Protein composition of human postmortem hippocampus from control brains (rows 1–221 of 5306)

Whole hippocampus was dissected from postmortem brains without Alzheimer's disease and analysed as tissue lysate by label-free mass spectrometry. The hippocampus becomes involved in the limbic stages (Braak III–IV) of Alzheimer's disease, when memory symptoms typically begin; these samples were controls.

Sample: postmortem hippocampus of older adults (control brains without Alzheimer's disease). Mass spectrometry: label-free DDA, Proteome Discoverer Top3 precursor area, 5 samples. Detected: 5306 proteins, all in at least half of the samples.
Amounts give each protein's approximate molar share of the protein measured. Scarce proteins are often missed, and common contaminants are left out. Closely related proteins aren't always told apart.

  CNP – 2',3'-cyclic-nucleotide 3'-phosphodiesterase [P09543] — 29000 ppm
  ACTB – Actin, cytoplasmic 1 [P60709] — 22000 ppm
  ATP5F1A – ATP synthase F(1) complex subunit alpha, mitochondrial [P25705] — 16000 ppm
  ATP5F1B – ATP synthase F(1) complex subunit beta, mitochondrial [P06576] — 12000 ppm
  CKB – Creatine kinase B-type [P12277] — 12000 ppm
  NEFL – Neurofilament light polypeptide [P07196] — 10000 ppm
  DPYSL2 – Dihydropyrimidinase-related protein 2 [Q16555] — 9400 ppm
  HSPA8 – Heat shock cognate 71 kDa protein [P11142] — 8700 ppm
  CLTC – Clathrin heavy chain 1 [Q00610] — 8600 ppm
  NEFM – Neurofilament medium polypeptide [P07197] — 8400 ppm
  GFAP – Glial fibrillary acidic protein [P14136] — 8000 ppm
  GNAO1 – Guanine nucleotide-binding protein G(o) subunit alpha [P09471] — 7300 ppm
  H4C1 – Histone H4 [P62805] — 7300 ppm
  PEBP1 – Phosphatidylethanolamine-binding protein 1 [P30086] — 7300 ppm
  ALDOA – Fructose-bisphosphate aldolase A [P04075] — 7000 ppm
  HK1 – Hexokinase-1 [P19367] — 6900 ppm
  SYN1 – Synapsin-1 [P17600] — 6400 ppm
  GAPDH – Glyceraldehyde-3-phosphate dehydrogenase [P04406] — 5700 ppm
  DYNC1H1 – Cytoplasmic dynein 1 heavy chain 1 [Q14204] — 5700 ppm
  STXBP1 – Syntaxin-binding protein 1 [P61764] — 5600 ppm
  TPPP – Tubulin polymerization-promoting protein [O94811] — 5500 ppm
  UCHL1 – Ubiquitin carboxyl-terminal hydrolase isozyme L1 [P09936] — 5400 ppm
  PGAM1 – Phosphoglycerate mutase 1 [P18669] — 5300 ppm
  HSP90AA1 – Heat shock protein HSP 90-alpha [P07900] — 5200 ppm
  ATP1A3 – Sodium/potassium-transporting ATPase subunit alpha-3 [P13637] — 5000 ppm
  ALDOC – Fructose-bisphosphate aldolase C [P09972] — 5000 ppm
  ENO1 – Alpha-enolase [P06733] — 4800 ppm
  TUBA4A – Tubulin alpha-4A chain [P68366] — 4700 ppm
  CAMK2A – Calcium/calmodulin-dependent protein kinase type II subunit alpha [Q9UQM7] — 4700 ppm
  INA – Alpha-internexin [Q16352] — 4700 ppm
  YWHAZ – 14-3-3 protein zeta/delta [P63104] — 4500 ppm
  CKMT1A – Creatine kinase U-type, mitochondrial [P12532] — 4200 ppm
  VIM – Vimentin [P08670] — 4100 ppm
  ACO2 – Aconitate hydratase, mitochondrial [Q99798] — 3900 ppm
  CNTN1 – Contactin-1 [Q12860] — 3700 ppm
  SOD1 – Superoxide dismutase [Cu-Zn] [P00441] — 3600 ppm
  VCAN – Versican core protein [P13611] — 3600 ppm
  MOG – Myelin-oligodendrocyte glycoprotein [Q16653] — 3400 ppm
  CRYAB – Alpha-crystallin B chain [P02511] — 3400 ppm
  ATP6V1B2 – V-type proton ATPase subunit B, brain isoform [P21281] — 3400 ppm
  TNR – Tenascin-R [Q92752] — 3400 ppm
  GNB1 – Guanine nucleotide-binding protein G(I)/G(S)/G(T) subunit beta-1 [P62873] — 3400 ppm
  PLP1 – Myelin proteolipid protein [P60201] — 3300 ppm
  GOT2 – Aspartate aminotransferase, mitochondrial [P00505] — 3300 ppm
  NSF – Vesicle-fusing ATPase [P46459] — 3300 ppm
  GDI1 – Rab GDP dissociation inhibitor alpha [P31150] — 3200 ppm
  ENO2 – Gamma-enolase [P09104] — 3200 ppm
  ATP1B1 – Sodium/potassium-transporting ATPase subunit beta-1 [P05026] — 3200 ppm
  GOT1 – Aspartate aminotransferase, cytoplasmic [P17174] — 3100 ppm
  GLUD1 – Glutamate dehydrogenase 1, mitochondrial [P00367] — 3000 ppm
  AHCYL1 – S-adenosylhomocysteine hydrolase-like protein 1 [O43865] — 3000 ppm
  PRDX2 – Peroxiredoxin-2 [P32119] — 3000 ppm
  PRDX6 – Peroxiredoxin-6 [P30041] — 3000 ppm
  ATP6V1A – V-type proton ATPase catalytic subunit A [P38606] — 3000 ppm
  ATP1A2 – Sodium/potassium-transporting ATPase subunit alpha-2 [P50993] — 2900 ppm
  YWHAE – 14-3-3 protein epsilon [P62258] — 2900 ppm
  MAP1A – Microtubule-associated protein 1A [P78559] — 2900 ppm
  CALM3 – Calmodulin-3 [P0DP25] — 2900 ppm
  YWHAG – 14-3-3 protein gamma [P61981] — 2900 ppm
  GPI – Glucose-6-phosphate isomerase [P06744] — 2900 ppm
  PFKP – ATP-dependent 6-phosphofructokinase, platelet type [Q01813] — 2800 ppm
  SYP – Synaptophysin [P08247] — 2700 ppm
  TUBB4A – Tubulin beta-4A chain [P04350] — 2700 ppm
  SPTBN2 – Spectrin beta chain, non-erythrocytic 2 [O15020] — 2700 ppm
  ARGLU1 – Arginine and glutamate-rich protein 1 [Q9NWB6] — 2600 ppm
  CLDN11 – Claudin-11 [O75508] — 2500 ppm
  MAP2 – Microtubule-associated protein 2 [P11137] — 2500 ppm
  PPIA – Peptidyl-prolyl cis-trans isomerase A [P62937] — 2500 ppm
  SYN2 – Synapsin-2 [Q92777] — 2400 ppm
  NCDN – Neurochondrin [Q9UBB6] — 2400 ppm
  THY1 – Thy-1 membrane glycoprotein [P04216] — 2400 ppm
  UQCRC1 – Cytochrome b-c1 complex subunit 1, mitochondrial [P31930] — 2400 ppm
  TUBB2A – Tubulin beta-2A chain [Q13885] — 2300 ppm
  VCP – Transitional endoplasmic reticulum ATPase [P55072] — 2300 ppm
  SFXN1 – Sideroflexin-1 [Q9H9B4] — 2200 ppm
  MDH1 – Malate dehydrogenase, cytoplasmic [P40925] — 2200 ppm
  NRGN – Neurogranin [Q92686] — 2200 ppm
  BCAN – Brevican core protein [Q96GW7] — 2200 ppm
  SLC1A2 – Excitatory amino acid transporter 2 [P43004] — 2200 ppm
  NME2 – Nucleoside diphosphate kinase B [P22392] — 2200 ppm
  MT-CO2 – Cytochrome c oxidase subunit 2 [P00403] — 2200 ppm
  PYGB – Glycogen phosphorylase, brain form [P11216] — 2100 ppm
  PALM – Paralemmin-1 [O75781] — 2100 ppm
  HCN2 – Potassium/sodium hyperpolarization-activated cyclic nucleotide-gated channel 2 [Q9UL51] — 2100 ppm
  HSPD1 – 60 kDa heat shock protein, mitochondrial [P10809] — 2000 ppm
  TKT – Transketolase [P29401] — 1900 ppm
  GSN – Gelsolin [P06396] — 1900 ppm
  SLC1A3 – Excitatory amino acid transporter 1 [P43003] — 1900 ppm
  USO1 – General vesicular transport factor p115 [O60763] — 1900 ppm
  YWHAQ – 14-3-3 protein theta [P27348] — 1900 ppm
  STX1B – Syntaxin-1B [P61266] — 1800 ppm
  HSPA9 – Stress-70 protein, mitochondrial [P38646] — 1800 ppm
  FSCN1 – Fascin [Q16658] — 1800 ppm
  SV2A – Synaptic vesicle glycoprotein 2A [Q7L0J3] — 1800 ppm
  TUBB3 – Tubulin beta-3 chain [Q13509] — 1800 ppm
  SLC25A6 – ADP/ATP translocase 3 [P12236] — 1700 ppm
  HSPA1B – Heat shock 70 kDa protein 1B [P0DMV9] — 1700 ppm
  IGSF8 – Immunoglobulin superfamily member 8 [Q969P0] — 1700 ppm
  ATP6V1E1 – V-type proton ATPase subunit E 1 [P36543] — 1700 ppm
  MAP1B – Microtubule-associated protein 1B [P46821] — 1700 ppm
  PDHA1 – Pyruvate dehydrogenase E1 component subunit alpha, somatic form, mitochondrial [P08559] — 1600 ppm
  HAPLN2 – Hyaluronan and proteoglycan link protein 2 [Q9GZV7] — 1600 ppm
  NEFH – Neurofilament heavy polypeptide [P12036] — 1600 ppm
  PHB2 – Prohibitin-2 [Q99623] — 1600 ppm
  NRXN3 – Neurexin-3 [Q9Y4C0] — 1600 ppm
  ITCH – E3 ubiquitin-protein ligase Itchy homolog [Q96J02] — 1600 ppm
  NCAN – Neurocan core protein [O14594] — 1600 ppm
  SH3GL2 – Endophilin-A1 [Q99962] — 1600 ppm
  PKM – Pyruvate kinase PKM [P14618] — 1500 ppm
  ADD1 – Alpha-adducin [P35611] — 1500 ppm
  PFKM – ATP-dependent 6-phosphofructokinase, muscle type [P08237] — 1500 ppm
  SDHA – Succinate dehydrogenase [ubiquinone] flavoprotein subunit, mitochondrial [P31040] — 1500 ppm
  AQP4 – Aquaporin-4 [P55087] — 1500 ppm
  OPA1 – Dynamin-like GTPase OPA1, mitochondrial [O60313] — 1500 ppm
  ATP5IF1 – ATPase inhibitor, mitochondrial [Q9UII2] — 1500 ppm
  PPP3CA – Protein phosphatase 3 catalytic subunit alpha [Q08209] — 1500 ppm
  MYH9 – Myosin-9 [P35579] — 1500 ppm
  ARHGDIA – Rho GDP-dissociation inhibitor 1 [P52565] — 1400 ppm
  UBA1 – Ubiquitin-like modifier-activating enzyme 1 [P22314] — 1400 ppm
  SLC25A4 – ADP/ATP translocase 1 [P12235] — 1400 ppm
  SPTBN1 – Spectrin beta chain, non-erythrocytic 1 [Q01082] — 1400 ppm
  MYO5A – Unconventional myosin-Va [Q9Y4I1] — 1400 ppm
  GLUL – Glutamine synthetase [P15104] — 1400 ppm
  NCAM1 – Neural cell adhesion molecule 1 [P13591] — 1400 ppm
  ACOT7 – Cytosolic acyl coenzyme A thioester hydrolase [O00154] — 1400 ppm
  BSN – Protein bassoon [Q9UPA5] — 1400 ppm
  NDUFS1 – NADH-ubiquinone oxidoreductase 75 kDa subunit, mitochondrial [P28331] — 1400 ppm
  PHB1 – Prohibitin 1 [P35232] — 1300 ppm
  SLC25A11 – Mitochondrial 2-oxoglutarate/malate carrier protein [Q02978] — 1300 ppm
  STX1A – Syntaxin-1A [Q16623] — 1300 ppm
  NPEPPS – Puromycin-sensitive aminopeptidase [P55786] — 1300 ppm
  CS – Citrate synthase, mitochondrial [O75390] — 1300 ppm
  OXCT1 – Succinyl-CoA:3-ketoacid coenzyme A transferase 1, mitochondrial [P55809] — 1300 ppm
  PYGM – Glycogen phosphorylase, muscle form [P11217] — 1300 ppm
  VPS8 – Vacuolar protein sorting-associated protein 8 homolog [Q8N3P4] — 1300 ppm
  SLC25A3 – Solute carrier family 25 member 3 [Q00325] — 1300 ppm
  GPD2 – Glycerol-3-phosphate dehydrogenase, mitochondrial [P43304] — 1300 ppm
  PRDX3 – Thioredoxin-dependent peroxide reductase, mitochondrial [P30048] — 1300 ppm
  ALDH7A1 – Alpha-aminoadipic semialdehyde dehydrogenase [P49419] — 1200 ppm
  MAP6 – Microtubule-associated protein 6 [Q96JE9] — 1200 ppm
  TUBB4B – Tubulin beta-4B chain [P68371] — 1200 ppm
  UQCRC2 – Cytochrome b-c1 complex subunit 2, mitochondrial [P22695] — 1200 ppm
  ARF3 – ADP-ribosylation factor 3 [P61204] — 1200 ppm
  MAPK1 – Mitogen-activated protein kinase 1 [P28482] — 1200 ppm
  LSAMP – Limbic system-associated membrane protein [Q13449] — 1200 ppm
  MDH2 – Malate dehydrogenase, mitochondrial [P40926] — 1200 ppm
  TUBB – Tubulin beta chain [P07437] — 1200 ppm
  DPP6 – A-type potassium channel modulatory protein DPP6 [P42658] — 1100 ppm
  ICAM5 – Intercellular adhesion molecule 5 [Q9UMF0] — 1100 ppm
  SLC25A5 – ADP/ATP translocase 2 [P05141] — 1100 ppm
  CNTNAP1 – Contactin-associated protein 1 [P78357] — 1100 ppm
  TUBAL3 – Tubulin alpha chain-like 3 [A6NHL2] — 1100 ppm
  DDAH1 – N(G),N(G)-dimethylarginine dimethylaminohydrolase 1 [O94760] — 1100 ppm
  ALDH5A1 – Succinate-semialdehyde dehydrogenase, mitochondrial [P51649] — 1100 ppm
  NDUFV1 – NADH dehydrogenase [ubiquinone] flavoprotein 1, mitochondrial [P49821] — 1100 ppm
  HSPA2 – Heat shock-related 70 kDa protein 2 [P54652] — 1100 ppm
  CBR1 – Carbonyl reductase [NADPH] 1 [P16152] — 1100 ppm
  CLTA – Clathrin light chain A [P09496] — 1100 ppm
  AP2A1 – AP-2 complex subunit alpha-1 [O95782] — 1100 ppm
  LRPPRC – Leucine-rich PPR motif-containing protein, mitochondrial [P42704] — 1100 ppm
  DBN1 – Drebrin [Q16643] — 1100 ppm
  MSN – Moesin [P26038] — 1100 ppm
  IMMT – MICOS complex subunit MIC60 [Q16891] — 1000 ppm
  APOE – Apolipoprotein E [P02649] — 1000 ppm
  AP2M1 – AP-2 complex subunit mu [Q96CW1] — 1000 ppm
  IDH2 – Isocitrate dehydrogenase [NADP], mitochondrial [P48735] — 1000 ppm
  SMPD3 – Sphingomyelin phosphodiesterase 3 [Q9NY59] — 1000 ppm
  FTH1 – Ferritin heavy chain [P02794] — 1000 ppm
  CYC1 – Cytochrome c1, heme protein, mitochondrial [P08574] — 1000 ppm
  RPS4X – Small ribosomal subunit protein eS4, X isoform [P62701] — 1000 ppm
  ATP2A2 – Sarcoplasmic/endoplasmic reticulum calcium ATPase 2 [P16615] — 1000 ppm
  FASN – Fatty acid synthase [P49327] — 1000 ppm
  SNAP91 – Clathrin coat assembly protein AP180 [O60641] — 990 ppm
  EPB41L3 – Band 4.1-like protein 3 [Q9Y2J2] — 980 ppm
  ACTR2 – Actin-related protein 2 [P61160] — 980 ppm
  MAOB – Amine oxidase [flavin-containing] B [P27338] — 970 ppm
  SRI – Sorcin [P30626] — 970 ppm
  CHGB – Secretogranin-1 [P05060] — 960 ppm
  CYFIP2 – Cytoplasmic FMR1-interacting protein 2 [Q96F07] — 960 ppm
  PCMT1 – Protein-L-isoaspartate(D-aspartate) O-methyltransferase [P22061] — 950 ppm
  ADD2 – Beta-adducin [P35612] — 950 ppm
  SLC17A7 – Vesicular glutamate transporter 1 [Q9P2U7] — 950 ppm
  STIM1 – Stromal interaction molecule 1 [Q13586] — 950 ppm
  KBTBD11 – Kelch repeat and BTB domain-containing protein 11 [O94819] — 950 ppm
  PACSIN1 – Protein kinase C and casein kinase substrate in neurons protein 1 [Q9BY11] — 950 ppm
  PGK1 – Phosphoglycerate kinase 1 [P00558] — 950 ppm
  SLC25A12 – Electrogenic aspartate/glutamate antiporter SLC25A12, mitochondrial [O75746] — 940 ppm
  CAMK2B – Calcium/calmodulin-dependent protein kinase type II subunit beta [Q13554] — 940 ppm
  SCN2A – Sodium channel protein type 2 subunit alpha [Q99250] — 940 ppm
  TCP1 – T-complex protein 1 subunit alpha [P17987] — 930 ppm
  SYNE1 – Nesprin-1 [Q8NF91] — 920 ppm
  CRMP1 – Dihydropyrimidinase-related protein 1 [Q14194] — 910 ppm
  ANXA5 – Annexin A5 [P08758] — 910 ppm
  SEPTIN5 – Septin-5 [Q99719] — 910 ppm
  FTL – Ferritin light chain [P02792] — 900 ppm
  PDIA3 – Protein disulfide-isomerase A3 [P30101] — 890 ppm
  AK5 – Adenylate kinase isoenzyme 5 [Q9Y6K8] — 880 ppm
  TUFM – Elongation factor Tu, mitochondrial [P49411] — 880 ppm
  NCKAP1 – Nck-associated protein 1 [Q9Y2A7] — 870 ppm
  SLC25A22 – Mitochondrial glutamate carrier 1 [Q9H936] — 860 ppm
  HSP90B1 – Endoplasmin [P14625] — 860 ppm
  OTUB1 – Ubiquitin thioesterase OTUB1 [Q96FW1] — 860 ppm
  ELP3 – Elongator complex protein 3 [Q9H9T3] — 860 ppm
  NDUFS3 – NADH dehydrogenase [ubiquinone] iron-sulfur protein 3, mitochondrial [O75489] — 850 ppm
  HSPH1 – Heat shock protein 105 kDa [Q92598] — 850 ppm
  ATP6V1D – V-type proton ATPase subunit D [Q9Y5K8] — 840 ppm
  SEPTIN2 – Septin-2 [Q15019] — 840 ppm
  GDI2 – Rab GDP dissociation inhibitor beta [P50395] — 840 ppm
  SLC8A2 – Sodium/calcium exchanger 2 [Q9UPR5] — 830 ppm
  ABAT – 4-aminobutyrate aminotransferase, mitochondrial [P80404] — 820 ppm
  ATP6V1H – V-type proton ATPase subunit H [Q9UI12] — 810 ppm
  ALDH2 – Aldehyde dehydrogenase, mitochondrial [P05091] — 810 ppm
  DPYSL5 – Dihydropyrimidinase-related protein 5 [Q9BPU6] — 800 ppm
  COX6C – Cytochrome c oxidase subunit 6C [P09669] — 790 ppm
  CORO1A – Coronin-1A [P31146] — 780 ppm
  CTSD – Cathepsin D [P07339] — 780 ppm
  UBE2N – Ubiquitin-conjugating enzyme E2 N [P61088] — 780 ppm
  HNRNPA2B1 – Heterogeneous nuclear ribonucleoproteins A2/B1 [P22626] — 780 ppm
  SPTAN1 – Spectrin alpha chain, non-erythrocytic 1 [Q13813] — 780 ppm
  PURA – Transcriptional activator protein Pur-alpha [Q00577] — 780 ppm
  HSPE1 – 10 kDa heat shock protein, mitochondrial [P61604] — 770 ppm

Alongside neuronal cytoskeleton and synaptic proteins, the astrocyte marker GFAP and myelin components (CNP, MOG, PLP1, CRYAB) are well represented, consistent with the white matter and glia included in a whole hippocampal dissection.